Escherichia coli Formate dehydrogenase H (fdhF)

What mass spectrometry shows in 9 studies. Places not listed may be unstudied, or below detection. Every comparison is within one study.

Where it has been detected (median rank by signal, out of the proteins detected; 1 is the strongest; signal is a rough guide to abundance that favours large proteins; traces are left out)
* cultured cells (Escherichia coli with Eggerthella lenta): #770 of 1300 (1 study)
* biofilm: #1300 of 2400 (1 study)
* cultured cells (Escherichia coli with Escherichia phage hildybeyeler): #1500 of 2400 (1 study)

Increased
* human serum vs RPMI medium, 2 h, in Escherichia coli clinical strain MS14387 cells: 1.9-fold (n=6)
* fur ryhB double deletion vs wild type, aerobic growth, in uropathogenic Escherichia coli CFT073 cells grown in MOPS glucose minimal medium: 3.7-fold (n=3)
* tusA deletion vs wild type, in Escherichia coli BW25113 cells grown anaerobically in LB with nitrate: 3-fold (n=3)
* mnmA deletion vs wild type, in Escherichia coli BW25113 cells grown anaerobically in LB with nitrate: 1.7-fold (n=3)

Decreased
* aerobic vs anaerobic growth, wild type, in uropathogenic Escherichia coli CFT073 cells grown in MOPS glucose minimal medium: 46-fold (n=3)
* hfq deletion vs wild type, in Escherichia coli K-12 MG1655 cells grown in Gutnick minimal medium and nitrogen-starved for 24 h: 1.8-fold (n=3)
* nitroxoline-resistant mutant M7 vs wild type, in Escherichia coli ATCC 25922 grown to early stationary phase in Mueller-Hinton broth: 1.7-fold (n=4)
* nitroxoline-resistant mutant M10 vs wild type, in Escherichia coli ATCC 25922 grown to early stationary phase in Mueller-Hinton broth: 4.8-fold (n=4)
* 2,2'-dipyridyl (iron chelation) vs no chelator, in tusA deletion, in Escherichia coli BW25113 cells grown anaerobically in LB with nitrate: quantified only in ΔtusA (n=3)
* corramycin (0.125x MIC) vs DMSO, in Escherichia coli ATCC 25922 cells grown in LB to early stationary phase: 2-fold (n=4)